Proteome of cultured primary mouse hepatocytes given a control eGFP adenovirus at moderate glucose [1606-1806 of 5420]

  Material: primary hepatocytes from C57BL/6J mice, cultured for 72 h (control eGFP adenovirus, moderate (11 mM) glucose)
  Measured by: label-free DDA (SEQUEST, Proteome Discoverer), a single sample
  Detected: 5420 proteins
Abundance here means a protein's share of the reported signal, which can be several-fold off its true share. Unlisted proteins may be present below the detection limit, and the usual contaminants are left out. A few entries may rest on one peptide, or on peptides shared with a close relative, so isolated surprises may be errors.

Protein SEC13 homolog (Sec13): 40 ppm; Pregnancy zone protein (Pzp): 40 ppm; Metaxin-1 (Mtx1): 40 ppm; Regulator of microtubule dynamics protein 1 (Rmdn1): 40 ppm; Lysosomal alpha-glucosidase (Gaa): 40 ppm; SWI/SNF complex subunit SMARCC2 (Smarcc2): 40 ppm; Iodotyrosine deiodinase 1 (Iyd): 40 ppm; Large ribosomal subunit protein mL45 (Mrpl45): 40 ppm; Mitochondrial import inner membrane translocase subunit Tim8 B (Timm8b): 40 ppm; Peptidyl-prolyl cis-trans isomerase FKBP5 (Fkbp5): 40 ppm; Protein SCO2 homolog, mitochondrial (Sco2): 40 ppm; Eukaryotic translation initiation factor 4C (Eif1a): 40 ppm; Guanine nucleotide-exchange factor SEC12 (Preb): 39 ppm; Frataxin, mitochondrial (Fxn): 39 ppm; Pyridoxal-dependent decarboxylase domain-containing protein 1 (Pdxdc1): 39 ppm; Arsenite methyltransferase (As3mt): 39 ppm; CAAX prenyl protease 1 homolog (Zmpste24): 39 ppm; Ubiquitin-conjugating enzyme E2 Z (Ube2z): 39 ppm; Serine (or cysteine) peptidase inhibitor, clade A, member 1A (Serpina1a): 39 ppm; ATP-binding cassette sub-family B member 10, mitochondrial (Abcb10): 39 ppm; AP-3 complex subunit mu-1 (Ap3m1): 39 ppm; Gasdermin-D (Gsdmd): 39 ppm; Cytochrome P450 2C37 (Cyp2c37): 39 ppm; Polyribonucleotide nucleotidyltransferase 1, mitochondrial (Pnpt1): 39 ppm; Lysophosphatidic acid phosphatase type 6 (Acp6): 39 ppm; Protein MIX23 (Mix23): 39 ppm.
Nuclear transport factor 2 (Nutf2): 39 ppm; Ubiquitin-associated protein 2-like (Ubap2l): 39 ppm; Lysosome membrane protein 2 (Scarb2): 39 ppm; Glucosamine 6-phosphate N-acetyltransferase (Gnpnat1): 39 ppm; N-acetylglucosamine-6-phosphate deacetylase (Amdhd2): 39 ppm; Vesicle-trafficking protein SEC22b (Sec22b): 39 ppm; Copper chaperone for superoxide dismutase (Ccs): 39 ppm; Long-chain-fatty-acid--CoA ligase 4 (Acsl4): 38 ppm; ATPase GET3 (Get3): 38 ppm; Dolichyl-diphosphooligosaccharide--protein glycosyltransferase subunit STT3B (Stt3b): 38 ppm; TAF15 RNA polymerase II, TATA box binding protein (TBP)-associated factor (Taf15): 38 ppm; Geranylgeranyl transferase type-2 subunit alpha (Rabggta): 38 ppm; Ubiquitin-conjugating enzyme E2 K (Ube2k): 38 ppm; Peptidyl-tRNA hydrolase 2, mitochondrial (Ptrh2): 38 ppm; ADP-sugar pyrophosphatase (Nudt5): 38 ppm; Protein NDRG1 (Ndrg1): 38 ppm; Exopolyphosphatase PRUNE1 (Prune1): 38 ppm; Developmentally-regulated GTP-binding protein 1 (Drg1): 38 ppm; S-adenosylhomocysteine hydrolase-like 2 (Ahcyl2): 38 ppm; Synaptobrevin homolog YKT6 (Ykt6): 38 ppm; Amine oxidase [flavin-containing] A (Maoa): 38 ppm; Acyl-coenzyme A thioesterase 9, mitochondrial (Acot9): 38 ppm; RNA-binding protein 47 (Rbm47): 38 ppm; Serine/threonine-protein kinase PRP4 homolog (Prp4k): 38 ppm; Cytochrome P450, family 2, subfamily c, polypeptide 68 (Cyp2c68): 37 ppm; Integrin alpha-5 (Itga5): 37 ppm.
Myeloid-derived growth factor (Mydgf): 37 ppm; Protein mono-ADP-ribosyltransferase PARP14 (Parp14): 37 ppm; AP-1 complex subunit mu-1 (Ap1m1): 37 ppm; Monocyte differentiation antigen CD14 (Cd14): 37 ppm; Golgi reassembly-stacking protein 2 (Gorasp2): 37 ppm; Uridine 5'-monophosphate synthase (Umps): 37 ppm; Atlastin-2 (Atl2): 37 ppm; Melanoma inhibitory activity protein 2 (Mia2): 37 ppm; Dehydrogenase/reductase SDR family member 7B (Dhrs7b): 37 ppm; Oxaloacetate tautomerase Fahd2a, mitochondrial (Fahd2a): 37 ppm; Proteasomal ubiquitin receptor ADRM1 (Adrm1b): 37 ppm; Actin-histidine N-methyltransferase (Setd3): 37 ppm; Transmembrane emp24 domain-containing protein 4 (Tmed4): 37 ppm; SWI/SNF-related matrix-associated actin-dependent regulator of chromatin subfamily A member 5 (Smarca5): 37 ppm; Deoxynucleoside triphosphate triphosphohydrolase SAMHD1 (Samhd1): 37 ppm; Heat shock 70 kDa protein 4L (Hspa4l): 37 ppm; Ubiquitin-like modifier-activating enzyme ATG7 (Atg7): 37 ppm; THO complex subunit 4 (Alyref): 37 ppm; Protein mono-ADP-ribosyltransferase PARP3 (Parp3): 37 ppm; Lysophospholipase-like protein 1 (Lyplal1): 37 ppm; Phosphoserine phosphatase (Psph): 37 ppm; DCN1-like protein 1 (Dcun1d1): 37 ppm; Peroxiredoxin-like 2A (Prxl2a): 37 ppm; Dipeptidyl peptidase 2 (Dpp7): 36 ppm; Carboxylic ester hydrolase (Ces2g): 36 ppm; EH domain-containing protein 4 (Ehd4): 36 ppm.
Serine/threonine-protein kinase MRCK beta (Cdc42bpb): 36 ppm; Haloacid dehalogenase-like hydrolase domain-containing protein 2 (Hdhd2): 36 ppm; Opioid growth factor receptor (Ogfr): 36 ppm; CDGSH iron-sulfur domain-containing protein 2 (Cisd2): 36 ppm; Family with sequence similarity 107, member B (Fam107b): 36 ppm; Antiviral innate immune response receptor RIG-I (Rigi): 36 ppm; Peroxisomal N(1)-acetyl-spermine/spermidine oxidase (Paox): 36 ppm; Delta(24)-sterol reductase (Dhcr24): 36 ppm; SUMO-conjugating enzyme UBC9 (Ube2i): 36 ppm; Vacuolar protein sorting-associated protein 4B (Vps4b): 36 ppm; Large ribosomal subunit protein eL37 (Rpl37): 36 ppm; Large ribosomal subunit protein mL65 (Mrps30): 36 ppm; Fibronectin type-III domain-containing protein 3A (Fndc3a): 36 ppm; Small nuclear ribonucleoprotein Sm D1 (Snrpd1): 36 ppm; Cytoplasmic dynein 1 light intermediate chain 1 (Dync1li1): 36 ppm; Monofunctional C1-tetrahydrofolate synthase, mitochondrial (Mthfd1l): 36 ppm; Leucine-rich repeat-containing protein 47 (Lrrc47): 35 ppm; Ribosomal L1 domain-containing protein 1 (Rsl1d1): 35 ppm; Osteoclast-stimulating factor 1 (Ostf1): 35 ppm; Heterochromatin protein 1-binding protein 3 (Hp1bp3): 35 ppm; FAD-linked sulfhydryl oxidase ALR (Gfer): 35 ppm; Small ribosomal subunit protein uS9m (Mrps9): 35 ppm; Keratin, type I cytoskeletal 20 (Krt20): 35 ppm; Charged multivesicular body protein 3 (Chmp3): 35 ppm; Transcription elongation regulator 1 (Tcerg1): 35 ppm; Sorting nexin-9 (Snx9): 35 ppm.
Protein PRRC1 (Prrc1): 35 ppm; Nuclear pore complex protein Nup98-Nup96 (Nup98): 35 ppm; Dual specificity protein phosphatase (Dusp3): 35 ppm; Sorting nexin-3 (Snx3): 35 ppm; Mannose-1-phosphate guanylyltransferase catalytic subunit beta (Gmppb): 35 ppm; Transmembrane 9 superfamily member 3 (Tm9sf3): 35 ppm; La ribonucleoprotein 4 (Larp4): 35 ppm; NAD(P)H oxidoreductase RTN4IP1, mitochondrial (Rtn4ip1): 35 ppm; Large ribosomal subunit protein mL43 (Mrpl43): 35 ppm; Metastasis-associated protein MTA2 (Mta2): 35 ppm; Protein phosphatase 1G (Ppm1g): 35 ppm; Nuclear RNA export factor 1 (Nxf1): 35 ppm; Large ribosomal subunit protein uL15m (Mrpl15): 35 ppm; NADH dehydrogenase [ubiquinone] 1 beta subcomplex subunit 2, mitochondrial (Ndufb2): 35 ppm; COP9 signalosome complex subunit 1 (Gps1): 35 ppm; Galactose-1-phosphate uridylyltransferase (Galt): 35 ppm; Glycerol-3-phosphate acyltransferase 1, mitochondrial (Gpam): 35 ppm; Nuclear pore complex protein Nup93 (Nup93): 35 ppm; Echinoderm microtubule-associated protein-like 2 (Eml2): 35 ppm; Periplakin (Ppl): 34 ppm; Importin-4 (Ipo4): 34 ppm; Stomatin-like protein 2, mitochondrial (Stoml2): 34 ppm; Lysosomal acid glucosylceramidase (Gba1): 34 ppm; 60 kDa lysophospholipase (Aspg): 34 ppm; Glycerol-3-phosphate dehydrogenase 1-like protein (Gpd1l): 34 ppm; NADH:ubiquinone oxidoreductase core subunit V3 (Ndufv3): 34 ppm.
Iron-sulfur cluster assembly enzyme ISCU (Iscu): 34 ppm; Heterogeneous nuclear ribonucleoprotein A0 (Hnrnpa0): 34 ppm; Ubiquinone biosynthesis monooxygenase COQ6, mitochondrial (Coq6): 34 ppm; NADH dehydrogenase [ubiquinone] 1 alpha subcomplex subunit 4-like 2 (Ndufa4l2): 34 ppm; Large proline-rich protein BAG6 (Bag6): 34 ppm; Lysosomal acid lipase/cholesteryl ester hydrolase (Lipa): 34 ppm; SUMO-activating enzyme subunit 2 (Uba2): 34 ppm; Small nuclear ribonucleoprotein G (Snrpg): 34 ppm; Liprin-beta-1 (Ppfibp1): 34 ppm; AP-3 complex subunit delta-1 (Ap3d1): 34 ppm; TIP41-like protein (Tiprl): 34 ppm; Cysteine and histidine-rich domain-containing protein 1 (Chordc1): 34 ppm; Histone deacetylase 1 (Hdac1): 34 ppm; Zinc finger CCCH-type antiviral protein 1 (Zc3hav1): 34 ppm; Oxaloacetate tautomerase FAHD1, mitochondrial (Fahd1): 34 ppm; Peripheral plasma membrane protein CASK (Cask): 34 ppm; Heat shock 70 kDa protein 1B (Hspa1b): 33 ppm; Sterol O-acyltransferase 2 (Soat2): 33 ppm; Protein SET (Set): 33 ppm; Surfeit locus protein 4 (Surf4): 33 ppm; Small nuclear ribonucleoprotein Sm D2 (Snrpd2): 33 ppm; NADPH:adrenodoxin oxidoreductase, mitochondrial (Fdxr): 33 ppm; Isochorismatase domain-containing protein 1 (Isoc1): 33 ppm; COP9 signalosome complex subunit 6 (Cops6): 33 ppm; Group XIIB secretory phospholipase A2-like protein (Pla2g12b): 33 ppm; Elongation factor-like GTPase 1 (Efl1): 33 ppm.
Vasodilator-stimulated phosphoprotein (Vasp): 33 ppm; Xaa-Pro dipeptidase (Pepd): 33 ppm; Acyl-CoA 6-desaturase (Fads2): 33 ppm; Choline-phosphate cytidylyltransferase A (Pcyt1a): 33 ppm; Cyclin-dependent kinase 18 (Cdk18): 33 ppm; Nuclear pore complex protein Nup50 (Nup50): 33 ppm; Predicted gene 7324 (Gm7324): 33 ppm; NADH dehydrogenase [ubiquinone] 1 alpha subcomplex subunit 1 (Ndufa1): 33 ppm; Plakophilin-2 (Pkp2): 33 ppm; Large ribosomal subunit protein uL24m (Mrpl24): 33 ppm; Alpha-N-acetylglucosaminidase (Naglu): 33 ppm; Signal peptidase complex catalytic subunit SEC11 (Sec11a): 33 ppm; Alpha-centractin (Actr1a): 32 ppm; Guanine nucleotide-binding protein subunit alpha-11 (Gna11): 32 ppm; Guanine nucleotide-binding protein G(i) subunit alpha-3 (Gnai3): 32 ppm; Cis-retinol/androgen dehydrogenase type 3 (Rdh9): 32 ppm; Calpain-1 catalytic subunit (Capn1): 32 ppm; Interferon-induced very large GTPase 1 (Gvin1): 32 ppm; Myotubularin-related protein 5 (Sbf1): 32 ppm; RNA-binding protein 8A (Rbm8a): 32 ppm; APOBEC1 complementation factor (A1cf): 32 ppm; Translation initiation factor eIF2B subunit delta (Eif2b4): 32 ppm; Protoporphyrinogen oxidase (Ppox): 32 ppm; E3 ubiquitin-protein ligase DTX3L (Dtx3l): 32 ppm; Serine hydrolase RBBP9 (Rbbp9): 32 ppm; Beta-1-syntrophin (Sntb1): 32 ppm.
Peroxisomal targeting signal 1 receptor (Pex5): 32 ppm; m-AAA protease-interacting protein 1, mitochondrial (Maip1): 32 ppm; Elongation factor Ts, mitochondrial (Tsfm): 32 ppm; Polypyrimidine tract-binding protein 3 (Ptbp3): 32 ppm; Hydroxyacid-oxoacid transhydrogenase, mitochondrial (Adhfe1): 32 ppm; N-acetylglutamate synthase, mitochondrial (Nags): 32 ppm; Lysosome-associated membrane glycoprotein 1 (Lamp1): 32 ppm; F-box only protein 22 (Fbxo22): 32 ppm; Cytochrome P450 3A25 (Cyp3a25): 32 ppm; Integrin alpha-3 (Itga3): 32 ppm; 2-oxo-4-hydroxy-4-carboxy-5-ureidoimidazoline decarboxylase (Urad): 32 ppm; GTPase-activating protein and VPS9 domain-containing protein 1 (Gapvd1): 32 ppm; Methionine adenosyltransferase 2 subunit beta (Mat2b): 32 ppm; Porphobilinogen deaminase (Hmbs): 32 ppm; Reticulon-3 (Rtn3): 32 ppm; E3 ubiquitin-protein ligase (Hectd1): 32 ppm; Arf-GAP domain and FG repeat-containing protein 1 (Agfg1): 32 ppm; Large ribosomal subunit protein bL9m (Mrpl9): 31 ppm; Hepatocyte growth factor-regulated tyrosine kinase substrate (Hgs): 31 ppm.